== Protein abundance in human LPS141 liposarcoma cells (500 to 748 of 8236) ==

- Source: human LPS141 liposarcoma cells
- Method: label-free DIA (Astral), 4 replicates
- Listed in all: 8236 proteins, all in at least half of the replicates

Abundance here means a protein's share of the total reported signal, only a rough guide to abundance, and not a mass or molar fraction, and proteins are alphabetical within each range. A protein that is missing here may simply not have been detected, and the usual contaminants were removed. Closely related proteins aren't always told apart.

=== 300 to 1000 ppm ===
- AARS1 – Alanine--tRNA ligase, cytoplasmic
- ACOT7 – Cytosolic acyl coenzyme A thioester hydrolase
- ACTR3 – Actin-related protein 3
- AKR1B1 – Aldo-keto reductase family 1 member B1
- ARCN1 – Coatomer subunit delta
- ATP5F1C – ATP synthase F(1) complex subunit gamma, mitochondrial
- B4GALNT1 – Beta-1,4 N-acetylgalactosaminyltransferase 1
- CARM1 – Histone-arginine methyltransferase CARM1
- COPA – Coatomer subunit alpha
- COPB2 – Coatomer subunit beta'
- COX6C – Cytochrome c oxidase subunit 6C
- CS – Citrate synthase, mitochondrial
- CTPS1 – CTP synthase 1
- CYCS – Cytochrome c
- DDX1 – ATP-dependent RNA helicase DDX1
- DNAJC8 – DnaJ homolog subfamily C member 8
- DSTN – Destrin
- DYNC1I2 – Cytoplasmic dynein 1 intermediate chain 2
- EFTUD2 – 116 kDa U5 small nuclear ribonucleoprotein component
- EIF3C/EIF3CL – Eukaryotic translation initiation factor 3 subunit C
- EIF3L – Eukaryotic translation initiation factor 3 subunit L
- EWSR1 – RNA-binding protein EWS
- FAM50A – Protein FAM50A
- FAM98B – Protein FAM98B
- FLNC – Filamin-C
- GLO1 – Lactoylglutathione lyase
- GSN – Gelsolin
- H1-10 – Histone H1.10
- H1-4 – Histone H1.4
- HADHA – Trifunctional enzyme subunit alpha, mitochondrial
- HLA-B – HLA class I histocompatibility antigen, B alpha chain
- HMGA2 – High mobility group protein HMGI-C
- HMGB3 – High mobility group protein B3
- HSPA1A/HSPA1B – Heat shock 70 kDa protein 1A
- HYOU1 – Hypoxia up-regulated protein 1
- IARS1 – Isoleucine--tRNA ligase, cytoplasmic
- IGF2BP1 – Insulin-like growth factor 2 mRNA-binding protein 1
- LMAN1 – Protein ERGIC-53
- MACROH2A1 – Core histone macro-H2A.1
- MRPL39 – Large ribosomal subunit protein mL39
- NARS1 – Asparagine--tRNA ligase, cytoplasmic
- NOP56 – Nucleolar protein 56
- NRAS/KRAS/HRAS – GTPase NRas
- NUDT21 – Cleavage and polyadenylation specificity factor subunit 5
- PDCD6IP – Programmed cell death 6-interacting protein
- PPA1 – Inorganic pyrophosphatase
- PRMT1 – Protein arginine N-methyltransferase 1
- PRPF8 – Pre-mRNA-processing-splicing factor 8
- PSMA7 – Proteasome subunit alpha type-7
- PSMC3 – 26S proteasome regulatory subunit 6A
- PSMD14 – 26S proteasome non-ATPase regulatory subunit 14
- PSMD6 – 26S proteasome non-ATPase regulatory subunit 6
- PSMD7 – 26S proteasome non-ATPase regulatory subunit 7
- PSMD8 – 26S proteasome non-ATPase regulatory subunit 8
- PSME1 – Proteasome activator complex subunit 1
- PSME3 – Proteasome activator complex subunit 3
- PTGES3 – Prostaglandin E synthase 3
- PYGB – Glycogen phosphorylase, brain form
- QARS1 – Glutamine--tRNA ligase
- RAB14 – Ras-related protein Rab-14
- RANGAP1 – Ran GTPase-activating protein 1
- RBM14 – RNA-binding protein 14
- REEP5 – Receptor expression-enhancing protein 5
- RSL1D1 – Ribosomal L1 domain-containing protein 1
- RUVBL2 – RuvB-like 2
- SEC13 – Protein SEC13 homolog
- SF3B1 – Splicing factor 3B subunit 1
- SNRNP70 – U1 small nuclear ribonucleoprotein 70 kDa
- SPTAN1 – Spectrin alpha chain, non-erythrocytic 1
- SPTBN1 – Spectrin beta chain, non-erythrocytic 1
- TECR – Very-long-chain enoyl-CoA reductase
- TICAM2/TMED7 – TIR domain-containing adapter molecule 2
- TMA7 – Translation machinery-associated protein 7
- TMED2 – Transmembrane emp24 domain-containing protein 2
- TMX3 – Protein disulfide-isomerase TMX3
- TPD52L2 – Tumor protein D54
- UAP1 – UDP-N-acetylhexosamine pyrophosphorylase
- UFC1 – Ubiquitin-fold modifier-conjugating enzyme 1
- UQCRC1 – Cytochrome b-c1 complex subunit 1, mitochondrial
- VAPB – Vesicle-associated membrane protein-associated protein B/C
- WDR11 – WD repeat-containing protein 11
- XPO1 – Exportin-1
- YBX1 – Y-box-binding protein 1

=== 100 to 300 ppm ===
- ADH5 – Alcohol dehydrogenase class-3
- AHSA1 – Activator of 90 kDa heat shock protein ATPase homolog 1
- ANP32E – Acidic leucine-rich nuclear phosphoprotein 32 family member E
- ANXA7 – Annexin A7
- AP2M1 – AP-2 complex subunit mu
- API5 – Apoptosis inhibitor 5
- APMAP – Adipocyte plasma membrane-associated protein
- APPL2 – DCC-interacting protein 13-beta
- ARPC1A – Actin-related protein 2/3 complex subunit 1A
- ARPC1B – Actin-related protein 2/3 complex subunit 1B
- ARPC3 – Actin-related protein 2/3 complex subunit 3
- ATP1B3 – Sodium/potassium-transporting ATPase subunit beta-3
- ATP5F1D – ATP synthase F(1) complex subunit delta, mitochondrial
- ATP5PB – ATP synthase peripheral stalk subunit b, mitochondrial
- ATP6V1A – V-type proton ATPase catalytic subunit A
- BUB3 – Mitotic checkpoint protein BUB3
- BZW2 – eIF5-mimic protein 1
- CALM1/CALM2/CALM3 – Calmodulin-1
- CAPNS1 – Calpain small subunit 1
- CAVIN1 – Caveolae-associated protein 1
- CCNB1 – G2/mitotic-specific cyclin-B1
- CDV3 – Protein CDV3 homolog
- CHCHD3 – MICOS complex subunit MIC19
- CHMP1B – Charged multivesicular body protein 1b
- CIRBP – Cold-inducible RNA-binding protein
- COLGALT1 – Procollagen galactosyltransferase 1
- COPB1 – Coatomer subunit beta
- COPG1 – Coatomer subunit gamma-1
- CORO1B – Coronin-1B
- CSDE1 – Cold shock domain-containing protein E1
- CTSD – Cathepsin D
- CYB5R3 – NADH-cytochrome b5 reductase 3
- CZIB – CXXC motif containing zinc binding protein
- DARS1 – Aspartate--tRNA ligase, cytoplasmic
- DDB1 – DNA damage-binding protein 1
- DDX17 – Probable ATP-dependent RNA helicase DDX17
- DDX39B – Spliceosome RNA helicase DDX39B
- DEK – Protein DEK
- DPYSL3 – Dihydropyrimidinase-related protein 3
- DTYMK – Thymidylate kinase
- ECHS1 – Enoyl-CoA hydratase, mitochondrial
- EFHD2 – EF-hand domain-containing protein D2
- EHD2 – EH domain-containing protein 2
- EIF1AY/EIF1AX – Eukaryotic translation initiation factor 1A, Y-chromosomal
- EIF2S3/EIF2S3B – Eukaryotic translation initiation factor 2 subunit 3
- EIF3B – Eukaryotic translation initiation factor 3 subunit B
- EIF3H – Eukaryotic translation initiation factor 3 subunit H
- EIF4B – Eukaryotic translation initiation factor 4B
- EIF4H – Eukaryotic translation initiation factor 4H
- EIF6 – Eukaryotic translation initiation factor 6
- ELOB – Elongin-B
- ELOC – Elongin-C
- EPRS1 – Bifunctional glutamate/proline--tRNA ligase
- ETF1 – Eukaryotic peptide chain release factor subunit 1
- ETFA – Electron transfer flavoprotein subunit alpha, mitochondrial
- ETFB – Electron transfer flavoprotein subunit beta
- FARSB – Phenylalanine--tRNA ligase beta subunit
- FBLL1 – RNA 2'-O-methyltransferase FBLL1
- FH – Fumarate hydratase, mitochondrial
- G3BP2 – Ras GTPase-activating protein-binding protein 2
- GLRX3 – Glutaredoxin-3
- GLUD1 – Glutamate dehydrogenase 1, mitochondrial
- GMPS – GMP synthase [glutamine-hydrolyzing]
- GNG12 – Guanine nucleotide-binding protein G(I)/G(S)/G(O) subunit gamma-12
- GSTM3 – Glutathione S-transferase Mu 3
- HARS1 – Histidine--tRNA ligase, cytoplasmic
- HDGF – Hepatoma-derived growth factor
- HDLBP – Vigilin
- HLA-A – HLA class I histocompatibility antigen, A alpha chain
- HPRT1 – Hypoxanthine-guanine phosphoribosyltransferase
- HSD17B10 – 3-hydroxyacyl-CoA dehydrogenase type-2
- IDH1 – Isocitrate dehydrogenase [NADP] cytoplasmic
- IMMT – MICOS complex subunit MIC60
- KIF5B – Kinesin-1 heavy chain
- LIMA1 – LIM domain and actin-binding protein 1
- LONP1 – Lon protease homolog, mitochondrial
- LRPPRC – Leucine-rich PPR motif-containing protein, mitochondrial
- MAGOHB/MAGOH – Protein mago nashi homolog 2
- MAP1B – Microtubule-associated protein 1B
- MAP2K1 – Dual specificity mitogen-activated protein kinase kinase 1
- MAP4 – Microtubule-associated protein 4
- MCM2 – DNA replication licensing factor MCM2
- MCM5 – DNA replication licensing factor MCM5
- MCM6 – DNA replication licensing factor MCM6
- MCM7 – DNA replication licensing factor MCM7
- METTL1 – tRNA (guanine-N(7)-)-methyltransferase
- MSH6 – DNA mismatch repair protein Msh6
- MTDH – Protein LYRIC
- MYOF – Myoferlin
- NANS – N-acetylneuraminate-9-phosphate synthase
- NAXD – ATP-dependent (S)-NAD(P)H-hydrate dehydratase
- NCKAP1 – Nck-associated protein 1
- NIBAN1 – Protein Niban 1
- NIP7 – 60S ribosome subunit biogenesis protein NIP7 homolog
- NMT1 – Glycylpeptide N-tetradecanoyltransferase 1
- NUP107 – Nuclear pore complex protein Nup107
- OLA1 – Obg-like ATPase 1
- P3H1 – Prolyl 3-hydroxylase 1
- PAFAH1B1 – Platelet-activating factor acetylhydrolase IB subunit beta
- PDIA4 – Protein disulfide-isomerase A4
- PDLIM1 – PDZ and LIM domain protein 1
- PEPD – Xaa-Pro dipeptidase
- PLCG1 – 1-phosphatidylinositol 4,5-bisphosphate phosphodiesterase gamma-1
- PPM1G – Protein phosphatase 1G
- PPP5C – Serine/threonine-protein phosphatase 5
- PRDX4 – Peroxiredoxin-4
- PSMC2 – 26S proteasome regulatory subunit 7
- PSMD13 – 26S proteasome non-ATPase regulatory subunit 13
- PSME2 – Proteasome activator complex subunit 2
- PUF60 – Poly(U)-binding-splicing factor PUF60
- RAB2A – Ras-related protein Rab-2A
- RAD23B – UV excision repair protein RAD23 homolog B
- RBM4B/RBM4 – RNA-binding protein 4B
- RBM8A – RNA-binding protein 8A
- RBMX/RBMXL1 – RNA-binding motif protein, X chromosome
- RCC1 – Regulator of chromosome condensation
- RPL37A – Large ribosomal subunit protein eL43
- RRM2 – Ribonucleoside-diphosphate reductase subunit M2
- RTCB – RNA-splicing ligase RtcB homolog
- S100A6 – Protein S100-A6
- SAE1 – SUMO-activating enzyme subunit 1
- SARNP – SAP domain-containing ribonucleoprotein
- SCP2 – Sterol carrier protein 2
- SEPTIN9 – Septin-9
- SERF2 – Small EDRK-rich factor 2
- SF3A3 – Splicing factor 3A subunit 3
- SF3B2 – Splicing factor 3B subunit 2
- SF3B6 – Splicing factor 3B subunit 6
- SFXN1 – Sideroflexin-1
- SLC16A1 – Monocarboxylate transporter 1
- SLC1A5 – Neutral amino acid transporter B(0)
- SLC25A24 – Mitochondrial adenyl nucleotide antiporter SLC25A24
- SLC25A6 – ADP/ATP translocase 3
- SLC2A1 – Solute carrier family 2, facilitated glucose transporter member 1
- SLIRP – SRA stem-loop-interacting RNA-binding protein, mitochondrial
- SMAP – Small acidic protein
- SNRNP200 – U5 small nuclear ribonucleoprotein 200 kDa helicase
- SNRNP40 – U5 small nuclear ribonucleoprotein 40 kDa protein
- SNRPA1 – U2 small nuclear ribonucleoprotein A'
- SNRPB/SNRPN – Small nuclear ribonucleoprotein-associated proteins B and B'
- SNRPB2 – U2 small nuclear ribonucleoprotein B''
- SRSF10 – Serine/arginine-rich splicing factor 10
- SRSF4 – Serine/arginine-rich splicing factor 4
- SRSF6 – Serine/arginine-rich splicing factor 6
- SSR4 – Translocon-associated protein subunit delta
- SSRP1 – FACT complex subunit SSRP1
- STT3A – Dolichyl-diphosphooligosaccharide--protein glycosyltransferase subunit STT3A
- TARS1 – Threonine--tRNA ligase 1, cytoplasmic
- TBCA – Tubulin-specific chaperone A
- TBCB – Tubulin-folding cofactor B
- TLN2 – Talin-2
- TM9SF2 – Transmembrane 9 superfamily member 2
- TMED10 – Transmembrane emp24 domain-containing protein 10
- TMSB10 – Thymosin beta-10
- TMX1 – Thioredoxin-related transmembrane protein 1
- TSN – Translin
- TXLNA – Alpha-taxilin
- TYMS – Thymidylate synthase
- UBE2L3/UBE2L5 – Ubiquitin-conjugating enzyme E2 L3
- UBE2S – Ubiquitin-conjugating enzyme E2 S
- UBE2V1 – Ubiquitin-conjugating enzyme E2 variant 1
- UBE2V2 – Ubiquitin-conjugating enzyme E2 variant 2
- UBL5 – Ubiquitin-like protein 5
- UQCRC2 – Cytochrome b-c1 complex subunit 2, mitochondrial
- VARS1 – Valine--tRNA ligase
- VBP1 – Prefoldin subunit 3